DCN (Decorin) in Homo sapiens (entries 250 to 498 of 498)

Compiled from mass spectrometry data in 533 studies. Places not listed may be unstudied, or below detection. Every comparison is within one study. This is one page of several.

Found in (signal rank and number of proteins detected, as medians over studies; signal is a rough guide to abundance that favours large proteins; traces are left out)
- cerebellum — no. 2600 of 3800 (1 study)
- HFFF2 cells — no. 3600 of 6700 (1 study)
- IMR-90 cells — no. 3800 of 7500 (1 study)
- telencephalic organoids — no. 3400 of 5900 (1 study)
- Merkel cell carcinoma xenograft tumor (Homo sapiens with Mus musculus) — no. 4600 of 11000 (1 study)
- blood platelets — no. 2900 of 4100 (1 study)
- HFFF-TERT fibroblasts (Homo sapiens with human cytomegalovirus) — no. 3400 of 5800 (1 study)
- retinal pigment epithelium — no. 3900 of 7100 (1 study)
- perirhinal cortex — no. 3300 of 4900 (1 study)
- fibroblasts (Homo sapiens with Human betaherpesvirus 5) — no. 3900 of 6900 (1 study)
- granulosa cells — no. 3600 of 5700 (1 study)
- stem cell-derived islets — no. 3300 of 4700 (1 study)
- HFFF-TERT fibroblasts (Homo sapiens with Human betaherpesvirus 5) — no. 4000 of 7000 (2 studies, 3700 to 4300)
- astrocytes (Homo sapiens with Human immunodeficiency virus 1 with Severe acute respiratory syndrome coronavirus 2) — no. 3700 of 5600 (1 study)
- astrocytes (Homo sapiens with Severe acute respiratory syndrome coronavirus 2) — no. 3700 of 5600 (1 study)
- embryoid bodies — no. 4200 of 7200 (1 study)
- SK-N-BE(2) cells — no. 4400 of 7600 (1 study)
- fibroblasts (Homo sapiens with human cytomegalovirus) — no. 4200 of 6600 (1 study)
- liver sinusoidal endothelial cells — no. 4400 of 6800 (1 study)
- iPSC-derived cardiac cells — no. 4500 of 6800 (1 study)
- white matter — no. 4600 of 6900 (1 study)
- Ewing sarcoma cells — no. 5000 of 7300 (1 study)
- urothelial cells — no. 5100 of 7500 (1 study)
- urothelial cells (Homo sapiens with BK polyomavirus) — no. 5200 of 7500 (1 study)
- renal proximal tubular epithelial cells — no. 5300 of 7500 (1 study)
- iPSC-derived macrophages — no. 6200 of 9100 (1 study)

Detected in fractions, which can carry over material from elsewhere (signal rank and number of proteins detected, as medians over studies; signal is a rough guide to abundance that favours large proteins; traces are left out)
- lung, insoluble fraction — no. 9 of 1400 (1 study)
- cancer-associated fibroblasts, culture medium — no. 15 of 2300 (2 studies, 3 to 27)
- ASC52telo cells, extracellular vesicles — no. 20 of 3700 (1 study)
- adipose-derived mesenchymal stromal cells, culture medium — no. 10 of 870 (4 studies, 2 to 50)
- palmar fascia, decellularized extracellular matrix — no. 8 of 430 (1 study)
- pancreatic stellate cells, culture medium — no. 18 of 2100 (1 study)
- dental pulp stem cells, culture medium — no. 19 of 2300 (1 study)
- aorta, anion exchange late peak — no. 15 of 1200 (1 study)
- amniotic mesenchymal stem cells, culture medium — no. 16 of 970 (1 study)
- articular cartilage explants, culture medium — no. 11 of 460 (1 study)
- stem cells from human exfoliated deciduous teeth, culture medium — no. 27 of 2100 (1 study)
- dermal fibroblasts, culture medium — no. 14 of 540 (3 studies, 3 to 18)
- LN-308 cells, culture medium — no. 20 of 1100 (1 study)
- aortic valve, core matrisome extract — no. 17 of 740 (1 study)
- fibroblasts, culture medium — no. 17 of 620 (1 study)
- dermis, guanidine-extractable matrix — no. 8 of 140 (1 study)
- skin, cellular extract — no. 27 of 1500 (1 study)
- omentum, extracellular matrix — no. 19 of 730 (1 study)
- skin, soluble ECM extract — no. 19 of 700 (1 study)
- mesenchymal stromal cells, extracellular vesicles — no. 35 of 2200 (1 study)
- anterior tibialis tendon, fascicles — no. 7 of 78 (1 study)
- adipocytes, culture medium — no. 32 of 1600 (1 study)
- lung, soluble fraction — no. 42 of 2300 (1 study)
- Achilles tendon, fascicles — no. 7 of 59 (1 study)
- anterior tibialis tendon, interfascicular matrix — no. 11 of 110 (1 study)
- adipose-derived stem cells, culture medium — no. 28 of 700 (1 study)
- placenta, extracellular matrix — no. 35 of 1100 (1 study)
- cardiac fibroblasts, culture medium — no. 14 of 160 (1 study)
- osteochondral explant culture medium, culture medium — no. 25 of 450 (1 study)
- Wharton's jelly mesenchymal stem cells, culture medium — no. 13 of 120 (1 study)
- palmar fascia, culture medium — no. 14 of 140 (1 study)
- ovary, extracellular matrix-enriched fraction — no. 18 of 220 (1 study)
- Achilles tendon, interfascicular matrix — no. 12 of 95 (1 study)
- hBMSC-TERT cells, culture medium — no. 17 of 180 (1 study)
- bone marrow mesenchymal stem cells, culture medium — no. 35 of 760 (2 studies, 30 to 40)
- 3D bone model, culture medium — no. 62 of 2300 (1 study)
- appendix, lysosome-enriched fraction — no. 68 of 2100 (1 study)
- fimbria, extracellular matrix-enriched fraction — no. 16 of 110 (1 study)
- bone marrow mesenchymal stromal cells, culture medium — no. 51 of 1100 (2 studies, 21 to 81)
- fallopian tube, extracellular matrix-enriched fraction — no. 17 of 120 (1 study)
- adipose-derived mesenchymal stem cells, culture medium — no. 28 of 270 (1 study)
- IMR-90 cells, culture medium — no. 29 of 270 (1 study)
- lung scaffold, decellularized extracellular matrix — no. 44 of 480 (1 study)
- mesenchymal stromal cells, culture medium — no. 25 of 150 (1 study)
- mesenchymal stem cells, culture medium — no. 65 of 950 (1 study)
- WI-26 fibroblasts, culture medium — no. 99 of 2000 (1 study)
- liver, RIPA-insoluble fraction — no. 92 of 1600 (1 study)
- cardiac progenitor cells, extracellular vesicles — no. 74 of 960 (2 studies, 65 to 82)
- iPSC-derived astrocytes, culture medium — no. 130 of 3100 (1 study)
- breast adipose tissue, extracellular vesicles — no. 120 of 2300 (1 study)
- cerebral cortex, microvessels — no. 210 of 6100 (1 study)
- brain, extracellular matrix — no. 95 of 1200 (1 study)
- glomerulus, extracellular matrix-enriched fraction — no. 95 of 1100 (1 study)
- cancer-associated myofibroblasts, culture medium — no. 97 of 1000 (1 study)
- breast, extracellular matrix — no. 79 of 540 (1 study)
- left ventricle, extracellular matrix — no. 48 of 190 (1 study)
- cerebrospinal fluid, bead-enriched fraction — no. 110 of 880 (1 study)
- breast fibroblasts, extracellular vesicles — no. 130 of 1100 (1 study)
- skin fibroblasts, extracellular vesicles — no. 85 of 520 (1 study)
- amniotic fluid, extracellular vesicles — no. 220 of 3400 (3 studies, 78 to 470)
- aorta, whole extract — no. 140 of 1200 (1 study)
- lung cancer cell lines, culture medium — no. 260 of 4100 (1 study)
- engineered vascular tissue, ECM-enriched extract (guanidine) — no. 360 of 7800 (1 study)
- NALM-6 cells, SMA-resistant membranes — no. 100 of 580 (1 study)
- kidney tubulointerstitium, extracellular matrix-enriched fraction — no. 170 of 1500 (1 study)
- amniotic fluid, depleted of abundant proteins (Homo sapiens with Human cytomegalovirus) — no. 140 of 960 (1 study)
- pancreatic cancer cell lines, culture medium — no. 310 of 4100 (1 study)
- cerebral organoids, extracellular vesicles — no. 180 of 1300 (1 study)
- iPSC-derived cardiomyocytes, culture medium — no. 210 of 1500 (1 study)
- HS-5 cells, culture medium — no. 250 of 1900 (1 study)
- spinal cord, insoluble fraction — no. 170 of 690 (1 study)
- A549 cells, late endosomes (Homo sapiens with Influenza A virus) — no. 560 of 7200 (1 study)
- dermis, salt-extractable matrix — no. 180 of 640 (1 study)
- lung fibroblasts, extracellular matrix — no. 210 of 850 (1 study)
- engineered vascular tissue, soluble extract — no. 680 of 8100 (1 study)
- urine, extracellular vesicles — no. 300 of 1200 (2 studies, 220 to 380)
- cerebrospinal fluid, extracellular vesicles — no. 300 of 1300 (1 study)
- metastatic melanoma tissue, extracellular vesicles — no. 800 of 6000 (1 study)
- AC16 cells, extracellular vesicles — no. 490 of 2000 (1 study)
- stomach, ultrafiltrate below 10 kDa — no. 460 of 1700 (1 study)
- skin, amyloid fibril extract — no. 490 of 1900 (1 study)
- blood plasma, depleted of abundant proteins — no. 720 of 3500 (2 studies, 540 to 900)
- liver, low-speed pellet — no. 770 of 3600 (1 study)
- aorta, heparin cation exchange peak — no. 560 of 1900 (1 study)
- liver, RIPA-soluble fraction — no. 630 of 2200 (1 study)
- fibroblasts, mitochondria — no. 680 of 2300 (1 study)
- iPSC-derived cardiac fibroblast matrix, decellularized extracellular matrix — no. 1100 of 5700 (1 study)
- liver, microsomes — no. 1000 of 3800 (1 study)
- spinal cord, synaptoneurosomes — no. 1500 of 5500 (1 study)
- glioblastoma cells, mitochondria-associated membranes — no. 1900 of 7500 (1 study)
- IMR-90 cells, insoluble fraction — no. 1900 of 7300 (1 study)
- A549 cells, early endosomes (Homo sapiens with Influenza A virus) — no. 2000 of 7400 (1 study)

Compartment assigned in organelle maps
- lysosome (UniProt gives secreted and extracellular space) — HFFF2 cells

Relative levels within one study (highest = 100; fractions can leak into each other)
- foreskin fibroblasts 100, embryoid bodies 13, induced pluripotent stem cells 9
- adipose-derived mesenchymal stromal cells culture medium 100, dermal fibroblasts culture medium 67, adipose-derived mesenchymal stromal cells extracellular vesicles 8, dermal fibroblasts extracellular vesicles 5
- COR-L24 cells 100, KYSE-270 cells 5
- foreskin fibroblasts 100
- SK-N-AS cells 100, CAL-33 cells 11, HEK293T cells 8, Jurkat cells 8
- skull 100, vertebra 50, pelvis 20
- white adipose tissue 100, stromal vascular fraction 6, adipocytes 1
- cancer-associated fibroblasts culture medium 100, colorectal cancer cell lines culture medium 5, lung cancer cell lines culture medium 5, pancreatic cancer cell lines culture medium 4
- gastric tumor stroma 100, gastric tumor tissue immune cells 36
- fractions of aorta: anion exchange late peak 100, whole extract 4, anion exchange early peak 1
- fractions of aorta: anion exchange late peak 100, whole extract 3, heparin cation exchange peak 1

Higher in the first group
- 6 Gy irradiation (48 h) vs untreated, in PBRM1 knockout cells [human 1BR3-hTERT immortalized fibroblasts]: 3.3× (n=2)
- osteogenic induction for 14 days vs growth medium (day 0), mock control cells [human ASC/TERT1 adipose-derived mesenchymal stem cells carrying an empty vector]: 5.7× (n=3)
- osteogenic induction for 14 days vs growth medium (day 0), control shRNA cells [human ASC/TERT1 adipose-derived mesenchymal stem cells carrying a control shRNA vector]: 2.7× (n=3)
- SARS-CoV-2 infection vs mock [primary human brain astrocytes cultured from healthy cortical tissue]: 1.7× (n=3)
- HIV-1 and SARS-CoV-2 co-infection vs mock [primary human brain astrocytes cultured from healthy cortical tissue]: 1.7× (n=3)
- colorectal cancer vs adenoma [colorectal carcinoma tissue vs colorectal adenoma tissue]: 1.8× (n=30)
- conversion into adipocyte-like cells vs non-converted fibroblasts [normal human dermal fibroblasts cultured in vitro]: 10× (n=6)
- embryoid body differentiation vs undifferentiated stem cells [embryoid bodies differentiated from human H9 embryonic stem cells vs human H9 embryonic stem cells]: 1.8× (n=3)
- embryoid body differentiation vs undifferentiated stem cells [embryoid bodies differentiated from human HS980 embryonic stem cells vs human HS980 embryonic stem cells]: 1.6× (n=3)
- Barrett's esophagus vs normal esophagus [esophageal biopsies from humans]: 8× (n=5)
- eosinophilic esophagitis vs healthy control [esophageal epithelial biopsies from adults]: 1.8× (n=10)
- TGFB1 (10 ng/mL, 48 h) vs untreated [human HCCLM3 hepatocellular carcinoma cells]: quantified only in TGFB1 (n=3)
- MG132 (from 2 h after infection) vs no MG132, in vaccinia virus infection at 12 h [human HFFF-TERT fibroblasts]: 1.9× (n=3)
- replicative senescent vs proliferative [NP-40-insoluble fraction of human IMR90 lung fibroblasts]: 1.8× (n=4)
- replicative senescent vs proliferative, both ATP-supplemented [NP-40-insoluble fraction of human IMR90 lung fibroblasts]: 1.6× (n=4)
- replicative senescent vs proliferative [NP-40-soluble fraction of human IMR90 lung fibroblasts]: 1.6× (n=4)
- replicative senescent vs proliferative, both ATP-supplemented [NP-40-soluble fraction of human IMR90 lung fibroblasts]: 1.9× (n=4)
- replicative senescent vs proliferative [total lysate of human IMR90 lung fibroblasts]: 1.7× (n=4)
- DMAG-17 (3 days) vs untreated [proliferative early-passage human IMR90 lung fibroblasts]: 1.6× (n=3)
- serum starvation (0.01% FBS, 1 day) vs complete medium [proliferative early-passage human IMR90 lung fibroblasts]: 1.7× (n=3)
- replicative senescent vs proliferative cells [human IMR90 lung fibroblasts]: 1.7× (n=4)
- replicative senescence vs proliferative [human IMR90 lung fibroblasts]: 1.5× (n=4)
- pro-fibrotic conditions (no bFGF, higher seeding density) vs control (bFGF) [decellularized extracellular matrix deposited by iPSC-derived cardiac fibroblasts]: 5.4× (n=3)
- T-cell-mediated rejection vs stable graft function control [formalin-fixed paraffin-embedded kidney transplant biopsies from patients]: quantified only in TCMR (n=5, technical repeats)
- diabetic kidney disease vs non-diseased kidney [formalin-fixed paraffin-embedded kidney explant tissue from humans]: 2.3× (n=5)
- day 34 vs day 22 of differentiation [kidney organoids differentiated from human induced pluripotent stem cells]: 22× (n=3)
- severe alcohol-related hepatitis vs healthy liver [RIPA-soluble protein fraction of human liver tissue]: 4.8× (n=11)
- alcohol-related cirrhosis vs healthy liver [RIPA-soluble protein fraction of human liver tissue]: 3.1× (n=11)
- pancreatic ductal adenocarcinoma vs normal [formalin-fixed paraffin-embedded pancreas tissue from people]: 2.2× (n=9)
- crenolanib vs PDGFB [conditioned medium of human pancreatic stellate cells]: 1.6× (n=3)
- late-stage vs early-stage model [bioprinted 3D vascularized placenta barrier tissue models made from primary human trophoblasts and stroma cells]: 2× (n=3)
- 10 µM TBBPA vs DMSO (8 days) [in vitro differentiated human SGBS adipocytes]: 2.2× (n=4)
- Sertoli cell only syndrome vs obstructive azoospermia with normal spermatogenesis [formalin-fixed paraffin-embedded testis biopsies from men with azoospermia]: 1.9× (n=9)
- reconditioning with whole blood vs decellularized [tissue-engineered human veins]: 1.6× (n=15)
- osteoblastic vs osteolytic prostate cancer bone metastasis [decalcified lumbar vertebral cancellous bone from human cadavers]: 1.9× (n=14)

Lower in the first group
- HSL siRNA knockdown vs control GFP siRNA [conditioned medium of human adipocytes differentiated in culture from adipose-derived stem cells]: 1.6× (n=8)
- electrical stimulation vs unstimulated [conditioned serum-free medium of human adipose-derived mesenchymal stem cells]: 2.5× (n=3)
- adrenocortical tumour vs normal adrenal tissue [adrenal gland tissue from children]: 9.4× (n=32)
- about 26 weeks vs about 20 weeks of gestation [albumin-depleted amniotic fluid from pregnant women]: 2.7× (n=7)
- about 31-33 weeks vs about 20 weeks of gestation [albumin-depleted amniotic fluid from pregnant women]: 3.3× (n=7)
- term vs second trimester gestation [extracellular vesicles isolated from human amniotic fluid]: 7.5× (n=6)
- severe calcific aortic stenosis vs non-stenotic controls [aortic valve tissue from human patients]: 1.6× (n=9)
- Crohn's disease affected area vs control [ascending colon biopsies from pediatric patients]: 1.8× (n=32)
- ulcerative colitis affected area vs control [ascending colon biopsies from pediatric patients]: 1.9× (n=30)
- triple-negative breast tumor vs matched adjacent non-tumor tissue [surgically resected breast tissue from patients with triple-negative breast cancer]: 4.8× (n=9)
- hESC-macrophage engraftment vs no macrophages, day 14 [engineered cardiac microtissues from human embryonic stem cell-derived cardiomyocytes and fibroblasts]: 1.7× (n=9)
- directed maturation protocol vs serum-free protocol [human pluripotent stem cell-derived cardiac organoids]: 2× (n=4)
- colon tumour vs non-tumour mucosa [extracellular vesicles isolated from the interstitium of human colon tissue]: 8.5× (n=10)
- primary colorectal cancer tumour vs normal colon tissue [formalin-fixed paraffin-embedded tissue from colorectal cancer patients]: 3.5× (n=16)
- primary colorectal carcinoma vs normal adjacent mucosa [colon tissue of patients with metastatic colorectal cancer]: 12× (n=4)
- colorectal cancer tumor vs adjacent normal tissue [colon tissue from colorectal cancer patients]: 7.3× (n=45)
- colorectal adenocarcinoma vs matched benign colonic mucosa [colorectal adenocarcinoma tissue of colorectal cancer patients vs colonic mucosa of colorectal cancer patients]: 7.1× (n=15)
- wild-type anastellin (30 µM, 24 h) vs untreated [conditioned basal media from primary human coronary artery smooth muscle cells]: quantified only in control (n=3)
- L37AY40A mutant anastellin (30 µM, 24 h) vs untreated [conditioned basal media from primary human coronary artery smooth muscle cells]: 93× (n=3)
- HSV-1 RF (3 h) vs mock [cytoplasmic fraction of primary human foreskin fibroblasts]: 5.9× (n=3)
- HCMV infection (72 h) vs mock, in wild-type cells [human HFF-1 foreskin fibroblasts]: 3.1× (n=4)
- vaccinia virus 6 h vs 18 h mock [human HFFF-TERT fibroblasts]: 1.5× (n=3)
- vaccinia virus 8 h vs 18 h mock [human HFFF-TERT fibroblasts]: 1.8× (n=3)
- vaccinia virus 12 h vs 18 h mock [human HFFF-TERT fibroblasts]: 2.2× (n=3)
- vaccinia virus 18 h vs 18 h mock [human HFFF-TERT fibroblasts]: 2.2× (n=3)
- MVA infection (4 h) vs mock-infected [human HFFF-TERT telomerase-immortalised foreskin fibroblasts]: 2.9× (n=2)
- MVA infection (8 h) vs mock-infected [human HFFF-TERT telomerase-immortalised foreskin fibroblasts]: 3.7× (n=2)
- MVA infection (12 h) vs mock-infected [human HFFF-TERT telomerase-immortalised foreskin fibroblasts]: 4.7× (n=2)
- MVA infection (18 h) vs mock-infected [human HFFF-TERT telomerase-immortalised foreskin fibroblasts]: 3.1× (n=2)
- MVA infection with cytosine arabinoside (18 h) vs mock-infected [human HFFF-TERT telomerase-immortalised foreskin fibroblasts]: 2.2× (n=2)
- Inflachromene (5 days) vs untreated [proliferative early-passage human IMR90 lung fibroblasts]: 1.9× (n=3)
- hydrogen peroxide (2 h, lysed 24 h later) vs untreated [proliferative early-passage human IMR90 lung fibroblasts]: 1.9× (n=3)
- iPSC 201B7 vs parental dermal fibroblasts [human induced pluripotent stem cells 201B7 vs human dermal fibroblasts HDF1388 in culture]: quantified only in Fibroblasts (n=3)
- hypoxia (1% O2, 48 h) vs normoxia at day 20 [iPSC-derived kidney organoids at day 20 of differentiation]: 2.2× (n=4)
- liver metastasis vs normal adjacent colon mucosa [liver tissue of patients with metastatic colorectal cancer vs colon tissue of patients with metastatic colorectal cancer]: 15× (n=4)
- hepatocellular carcinoma tumor vs adjacent non-tumorous liver [immune cell-depleted cell pellets (tumor, hepatocyte and stromal cells) from liver tissue of patients with hepatocellular carcinoma]: 3.3× (n=29)
- lung adenocarcinoma vs matched adjacent normal lung [surgically resected lung tissue from lung adenocarcinoma patients]: 1.7× (n=22)
- large cell neuroendocrine carcinoma vs adenocarcinoma [early-stage non-small cell lung cancer tumours]: 1.5× (n=10)
- classical Hodgkin lymphoma cells vs small lymphocytic lymphoma cells [laser-microdissected cells from FFPE lymph node tissue of a patient with composite lymphoma]: 2.5× (n=4, technical repeats)
- cisplatin-resistant vs cisplatin-sensitive [human MDA-MB-231 triple-negative breast cancer cells]: 2.5× (n=3)
- IGF1 supplementation vs none, day 3 of differentiation [primary human myotubes differentiated in culture from skeletal muscle myoblasts in serum-free medium]: 1.8× (n=4)
- IGF1 supplementation vs none, day 5 of differentiation [primary human myotubes differentiated in culture from skeletal muscle myoblasts in serum-free medium]: 2.1× (n=4)
- IGF1 supplementation vs none, day 7 of differentiation [primary human myotubes differentiated in culture from skeletal muscle myoblasts in serum-free medium]: 2.1× (n=4)
- IGF1 supplementation vs none, day 8 of differentiation [primary human myotubes differentiated in culture from skeletal muscle myoblasts in serum-free medium]: 2.1× (n=4); this study has 3 more such comparisons
- prostate cancer (all five grades pooled) vs benign prostatic hyperplasia [prostate tissue from men after radical prostatectomy]: 3.8× (n=5)
- 12 h after enzymatic dissociation vs undissociated monolayer [human induced pluripotent stem cell-derived retinal pigment epithelium monolayers]: 1.7× (n=3)
- 48 h after enzymatic dissociation vs undissociated monolayer [human induced pluripotent stem cell-derived retinal pigment epithelium monolayers]: 1.7× (n=3)
- 10 µM TBBPS vs DMSO (4 days) [in vitro differentiated human SGBS adipocytes]: 1.9× (n=4)
- psoriatic lesional skin vs healthy skin [skin biopsies of human volunteers and psoriasis patients]: 1.9× (n=5)
- lesional vs normally looking skin of psoriasis patients [skin biopsies of human volunteers and psoriasis patients]: 2.2× (n=5)
- 2 days after wounding vs 1 day after wounding [full-thickness skin biopsies from leg wounds of healthy older adults]: 1.9× (n=14)
- 7 days after wounding vs 1 day after wounding [full-thickness skin biopsies from leg wounds of healthy older adults]: 2.9× (n=14)
- synovial sarcoma vs undifferentiated pleomorphic sarcoma [formalin-fixed paraffin-embedded soft tissue sarcoma tumours from patients]: 3.3× (n=8)
- periprosthetic joint infection vs non-infectious arthroplasty failure [sonicate fluid from arthroplasty components removed at revision surgery from people]: 2.1× (n=24)

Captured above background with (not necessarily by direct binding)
- nanoparticle set B enrichment vs no nanoparticles [human cerebrospinal fluid peptides in the flow-through of mixed-mode anion exchange glycopeptide enrichment]: 9.3× (n=2)

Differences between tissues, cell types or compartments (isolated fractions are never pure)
- embryonal carcinoma cells vs foreskin fibroblasts [Homo sapiens]: quantified only in Fibroblasts (n=3)
- late vs early endosomes, infected without amphotericin B [Homo sapiens A549 cells]: 5.8× higher (n=3)
- primary adipocytes vs stromal vascular fraction [Homo sapiens]: 6.1× lower (n=7)
- amniotic mesenchymal stem cell medium vs amniotic epithelial cell medium [Homo sapiens culture medium]: 39× higher (n=3)
- anion exchange late peak vs protein extract [guanidine-HCl extracts of thoracic aortic aneurysm tissue from patients]: 26× higher (n=3)
- anion exchange early peak vs protein extract [guanidine-HCl extracts of thoracic aortic aneurysm tissue from patients]: 4.4× lower (n=3)
- anion exchange late peak vs early peak [guanidine-HCl extracts of thoracic aortic aneurysm tissue from patients]: 120× higher (n=3)
- heparin cation exchange peak vs protein extract [guanidine-HCl extracts of thoracic aortic aneurysm tissue from patients]: 13× lower (n=4)
- CAF secretome vs colorectal cancer cell secretome [Homo sapiens culture medium]: 13× higher (n=9)
- cancer-associated fibroblasts vs cancer cell lines [Homo sapiens]: 27× higher (n=3)
- P1 subpopulation vs unfractionated bulk sEVs [Homo sapiens cardiac progenitor cells extracellular vesicles]: 3.8× lower (n=4)
- P2 subpopulation vs unfractionated bulk sEVs [Homo sapiens cardiac progenitor cells extracellular vesicles]: 2.1× lower (n=4)
- P3 subpopulation vs unfractionated bulk sEVs [Homo sapiens cardiac progenitor cells extracellular vesicles]: 2× higher (n=4)
- P1 vs P2 subpopulation [small extracellular vesicles from human cardiac progenitor cell cultures, SEC-separated]: 1.6× lower (n=4)
- P3 vs P2 subpopulation [small extracellular vesicles from human cardiac progenitor cell cultures, SEC-separated]: 4.1× higher (n=4)
- isolated cerebral vessels vs bulk cortical tissue [cortical brain tissue of healthy adult humans]: 10× higher (n=4)
- embryonic stem cells vs foreskin fibroblasts [Homo sapiens]: quantified only in Fibroblasts (n=3)
- FOXJ1-positive vs FOXJ1-negative epithelium [laser-microdissected epithelial cells from human fallopian tube lesions and high-grade serous carcinoma]: 2.2× lower (n=25)
- fibroblastic focus vs adjacent alveoli [Homo sapiens]: 3.6× higher (n=6)
- fibroblastic foci vs IPF alveoli [laser-capture microdissected formalin-fixed lung tissue from humans]: 21× higher (n=12)
- fibroblasts vs iPSCs [Homo sapiens]: 8.9× higher (n=3)
- tumor cell regions vs cancer-associated fibroblast regions [Homo sapiens]: quantified only in CAFs (n=3)
- hepatic stellate cells vs hepatocytes [Homo sapiens]: 17× higher (n=3)
- islets vs exocrine tissue, non-pregnant [Homo sapiens]: 2.7× lower (n=6)
- stroma vs tumor epithelium [Homo sapiens]: 23× higher (n=15)
- skull vs pelvis [Homo sapiens]: 5.1× higher (n=15)
- tumor cell compartment vs stroma compartment, primary tumor [Homo sapiens]: 15× lower (n=12)
- fibroblast-like synoviocytes vs mesenchymal stromal cells [Homo sapiens]: 2.1× higher (n=5)
- whole adipose tissue vs stromal vascular fraction [Homo sapiens]: 18× higher (n=7)